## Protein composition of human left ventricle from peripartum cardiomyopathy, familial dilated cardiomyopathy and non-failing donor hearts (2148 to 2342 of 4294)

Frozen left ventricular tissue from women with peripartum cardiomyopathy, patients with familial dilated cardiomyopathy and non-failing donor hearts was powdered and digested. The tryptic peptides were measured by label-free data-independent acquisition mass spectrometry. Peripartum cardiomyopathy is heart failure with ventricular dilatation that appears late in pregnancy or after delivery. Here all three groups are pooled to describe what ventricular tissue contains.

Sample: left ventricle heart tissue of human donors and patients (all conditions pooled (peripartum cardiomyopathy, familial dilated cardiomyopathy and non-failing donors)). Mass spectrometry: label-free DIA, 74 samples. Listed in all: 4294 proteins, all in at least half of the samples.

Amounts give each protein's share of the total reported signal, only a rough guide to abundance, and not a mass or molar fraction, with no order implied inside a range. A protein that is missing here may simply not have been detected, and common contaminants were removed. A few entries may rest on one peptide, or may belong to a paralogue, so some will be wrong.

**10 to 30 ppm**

| Symbol | Description |
| --- | --- |
| AASDHPPT | L-aminoadipate-semialdehyde dehydrogenase-phosphopantetheinyl transferase |
| ABCA8 | ABC-type organic anion transporter ABCA8 |
| ABHD16A | Phosphatidylserine lipase ABHD16A |
| ACLY | ATP-citrate synthase |
| ACSF2 | Medium-chain acyl-CoA ligase ACSF2, mitochondrial |
| ADK | Adenosine kinase |
| AEBP1 | Adipocyte enhancer-binding protein 1 |
| AIMP2 | Aminoacyl tRNA synthase complex-interacting multifunctional protein 2 |
| AKAP1 | A-kinase anchor protein 1, mitochondrial |
| AKR1C2 | Aldo-keto reductase family 1 member C2 |
| ANK1/ANK3 | Ankyrin-1 |
| ANO6 | Anoctamin-6 |
| APOL2 | Apolipoprotein L2 |
| APPL1 | DCC-interacting protein 13-alpha |
| AQP1 | Aquaporin-1 |
| ARMCX1 | Armadillo repeat-containing X-linked protein 1 |
| ART3 | Ecto-ADP-ribosyltransferase 3 |
| ASMTL | Probable bifunctional dTTP/UTP pyrophosphatase/methyltransferase protein |
| ATP2B1/ATP2B4 | Plasma membrane calcium-transporting ATPase 1 |
| BAG6 | Large proline-rich protein BAG6 |
| C2 | Complement C2 |
| CACYBP | Calcyclin-binding protein |
| CAPRIN1 | Caprin-1 |
| CARD19 | Caspase recruitment domain-containing protein 19 |
| CD55 | Complement decay-accelerating factor |
| CD99 | CD99 antigen |
| CFHR2/CFHR1 | Complement factor H-related protein 2 |
| CHCHD1 | Small ribosomal subunit protein mS37 |
| CHMP2A | Charged multivesicular body protein 2a |
| CHMP3 | Charged multivesicular body protein 3 |
| CHMP4A | Charged multivesicular body protein 4a |
| CHMP4C/CHMP4B | Charged multivesicular body protein 4c |
| CISD3 | CDGSH iron-sulfur domain-containing protein 3, mitochondrial |
| CKAP5 | Cytoskeleton-associated protein 5 |
| CLIP1 | CAP-Gly domain-containing linker protein 1 |
| CLNS1A | Methylosome subunit pICln |
| COA7 | Cytochrome c oxidase assembly factor 7 |
| COL3A1 | Collagen alpha-1(III) chain |
| COL5A2 | Collagen alpha-2(V) chain |
| COPB2 | Coatomer subunit beta' |
| COX19 | Cytochrome c oxidase assembly protein COX19 |
| CPQ | Carboxypeptidase Q |
| CTBP1 | C-terminal-binding protein 1 |
| CUL5 | Cullin-5 |
| DDRGK1 | DDRGK domain-containing protein 1 |
| DRAP1 | Dr1-associated corepressor |
| DST | Dystonin |
| DTYMK | Thymidylate kinase |
| EEA1 | Early endosome antigen 1 |
| EIF1AY/EIF1AX | Eukaryotic translation initiation factor 1A, Y-chromosomal |
| EIF2S2 | Eukaryotic translation initiation factor 2 subunit 2 |
| EIF3B | Eukaryotic translation initiation factor 3 subunit B |
| EIF3E | Eukaryotic translation initiation factor 3 subunit E |
| EIF3L | Eukaryotic translation initiation factor 3 subunit L |
| EIF4G3/EIF4G1 | Eukaryotic translation initiation factor 4 gamma 3 |
| EMC7 | Endoplasmic reticulum membrane protein complex subunit 7 |
| EML1 | Echinoderm microtubule-associated protein-like 1 |
| ENTPD1 | Ectonucleoside triphosphate diphosphohydrolase 1 |
| ESYT1 | Extended synaptotagmin-1 |
| ESYT2 | Extended synaptotagmin-2 |
| FBLIM1 | Filamin-binding LIM protein 1 |
| FGF1 | Fibroblast growth factor 1 |
| FOLR2 | Folate receptor beta |
| GADD45GIP1 | Large ribosomal subunit protein mL64 |
| GATM | Glycine amidinotransferase, mitochondrial |
| GCAT | 2-amino-3-ketobutyrate coenzyme A ligase, mitochondrial |
| GLG1 | Golgi apparatus protein 1 |
| GLIPR2 | Golgi-associated plant pathogenesis-related protein 1 |
| GMPR | GMP reductase 1 |
| GOLGA3 | Golgin subfamily A member 3 |
| GPD2 | Glycerol-3-phosphate dehydrogenase, mitochondrial |
| GPS1 | COP9 signalosome complex subunit 1 |
| GRSF1 | G-rich sequence factor 1 |
| HSPA12A | Heat shock 70 kDa protein 12A |
| IGHV4-34 | Immunoglobulin heavy variable 4-34 |
| ILF2 | Interleukin enhancer-binding factor 2 |
| ITCH | E3 ubiquitin-protein ligase Itchy homolog |
| LAMTOR2 | Ragulator complex protein LAMTOR2 |
| LIAS | Lipoyl synthase, mitochondrial |
| LNPK | Endoplasmic reticulum junction formation protein lunapark |
| LTF | Lactotransferrin |
| MAP2K2 | Dual specificity mitogen-activated protein kinase kinase 2 |
| MAPK9 | Mitogen-activated protein kinase 9 |
| MMRN2 | Multimerin-2 |
| MOCS2 | Molybdopterin synthase catalytic subunit |
| MOGS | Mannosyl-oligosaccharide glucosidase |
| MRPL13 | Large ribosomal subunit protein uL13m |
| MRPL23 | Large ribosomal subunit protein uL23m |
| MRPL49 | Large ribosomal subunit protein mL49 |
| MRPL58 | Large ribosomal subunit protein mL62 |
| MRPS18B | Small ribosomal subunit protein mS40 |
| MT-ND6 | NADH-ubiquinone oxidoreductase chain 6 |
| MTDH | Protein LYRIC |
| MTIF2 | Translation initiation factor IF-2, mitochondrial |
| MUSTN1 | Musculoskeletal embryonic nuclear protein 1 |
| MYG1 | MYG1 exonuclease |
| MYO18A | Unconventional myosin-XVIIIa |
| NPY | Pro-neuropeptide Y |
| NRAS/HRAS/KRAS | GTPase NRas |
| NT5E | 5'-nucleotidase |
| NTMT1 | N-terminal Xaa-Pro-Lys N-methyltransferase 1 |
| NUDT2 | Bis(5'-nucleosyl)-tetraphosphatase [asymmetrical] |
| NUDT21 | Cleavage and polyadenylation specificity factor subunit 5 |
| NUP93 | Nuclear pore complex protein Nup93 |
| OGA | Protein O-GlcNAcase |
| OLFML3 | Olfactomedin-like protein 3 |
| OMA1 | Metalloendopeptidase OMA1, mitochondrial |
| OPTN | Optineurin |
| OTUD7B | OTU domain-containing protein 7B |
| PALM | Paralemmin-1 |
| PECAM1 | Platelet endothelial cell adhesion molecule |
| PET100 | Protein PET100 homolog, mitochondrial |
| PEX19 | Peroxisomal biogenesis factor 19 |
| PGAM5 | Serine/threonine-protein phosphatase PGAM5, mitochondrial |
| PHKB | Phosphorylase b kinase regulatory subunit beta |
| PICALM | Phosphatidylinositol-binding clathrin assembly protein |
| PITHD1 | PITH domain-containing protein 1 |
| PLAA | Phospholipase A-2-activating protein |
| PMVK | Phosphomevalonate kinase |
| PNP | Purine nucleoside phosphorylase |
| POGLUT3 | Protein O-glucosyltransferase 3 |
| POLR2J/POLR2J2/POLR2J3 | DNA-directed RNA polymerase II subunit RPB11-a |
| PPIH | Peptidyl-prolyl cis-trans isomerase H |
| PPME1 | Protein phosphatase methylesterase 1 |
| PPOX | Protoporphyrinogen oxidase |
| PPP1R14B | Protein phosphatase 1 regulatory subunit 14B |
| PPP1R2 | Protein phosphatase inhibitor 2 |
| PRAF2 | PRA1 family protein 2 |
| PRUNE1 | Exopolyphosphatase PRUNE1 |
| PSMD14 | 26S proteasome non-ATPase regulatory subunit 14 |
| PTBP1 | Polypyrimidine tract-binding protein 1 |
| PTER | N-acetyltaurine hydrolase |
| PXN | Paxillin |
| RAB5B | Ras-related protein Rab-5B |
| RABGAP1L | Rab GTPase-activating protein 1-like |
| RILP | Rab-interacting lysosomal protein |
| RNASE2 | Non-secretory ribonuclease |
| RNF126 | E3 ubiquitin-protein ligase RNF126 |
| RO60 | RNA-binding protein RO60 |
| RRAS2 | Ras-related protein R-Ras2 |
| RTCA | RNA 3'-terminal phosphate cyclase |
| RWDD4 | RWD domain-containing protein 4 |
| S100A16 | Protein S100-A16 |
| SAA2 | Serum amyloid A-2 protein |
| SACM1L | Phosphatidylinositol-3-phosphatase SAC1 |
| SCAMP3 | Secretory carrier-associated membrane protein 3 |
| SCRN1 | Secernin-1 |
| SEC23IP | SEC23-interacting protein |
| SEC24C | Protein transport protein Sec24C |
| SELENOF | Selenoprotein F |
| SELENOW | Selenoprotein W |
| SEPTIN10 | Septin-10 |
| SEPTIN11 | Septin-11 |
| SETD7 | Histone-lysine N-methyltransferase SETD7 |
| SF3B2 | Splicing factor 3B subunit 2 |
| SGCE | Epsilon-sarcoglycan |
| SH3GL1/SH3GL2 | Endophilin-A2 |
| SHMT1/SHMT2 | Serine hydroxymethyltransferase, cytosolic |
| SLC25A1 | Tricarboxylate transport protein, mitochondrial |
| SNAP29 | Synaptosomal-associated protein 29 |
| SND1 | Staphylococcal nuclease domain-containing protein 1 |
| SNRNP70 | U1 small nuclear ribonucleoprotein 70 kDa |
| SNRPC | U1 small nuclear ribonucleoprotein C |
| SNRPD2 | Small nuclear ribonucleoprotein Sm D2 |
| SPON1 | Spondin-1 |
| SRSF4/SRSF6 | Serine/arginine-rich splicing factor 4 |
| ST6GAL2 | Beta-galactoside alpha-2,6-sialyltransferase 2 |
| STAB1 | Stabilin-1 |
| STAM | Signal transducing adapter molecule 1 |
| STAU1 | Double-stranded RNA-binding protein Staufen homolog 1 |
| STEAP4 | Metalloreductase STEAP4 |
| STK26/STK24 | Serine/threonine-protein kinase 26 |
| STRBP | Spermatid perinuclear RNA-binding protein |
| STT3A | Dolichyl-diphosphooligosaccharide--protein glycosyltransferase subunit STT3A |
| SUPV3L1 | ATP-dependent RNA helicase SUPV3L1, mitochondrial |
| TBCEL | Tubulin-specific chaperone cofactor E-like protein |
| TBRG4 | FAST kinase domain-containing protein 4 |
| THSD4 | Thrombospondin type-1 domain-containing protein 4 |
| TJP2 | Tight junction protein 2 |
| TMED1 | Transmembrane emp24 domain-containing protein 1 |
| TMED4/TMED9 | Transmembrane emp24 domain-containing protein 4 |
| TMEM14C | Transmembrane protein 14C |
| TMEM256 | Transmembrane protein 256 |
| TNKS1BP1 | 182 kDa tankyrase-1-binding protein |
| TUBA3E | Tubulin alpha-3E chain |
| U2AF2 | Splicing factor U2AF 65 kDa subunit |
| UBA6 | Ubiquitin-like modifier-activating enzyme 6 |
| UBE2B | Ubiquitin-conjugating enzyme E2 B |
| UBXN1 | UBX domain-containing protein 1 |
| UFL1 | E3 UFM1-protein ligase 1 |
| URGCP | Up-regulator of cell proliferation |
| VLDLR | Very low-density lipoprotein receptor |
| WDR77 | Methylosome protein WDR77 |
| WFS1 | Wolframin |
| YARS1 | Tyrosine--tRNA ligase, cytoplasmic |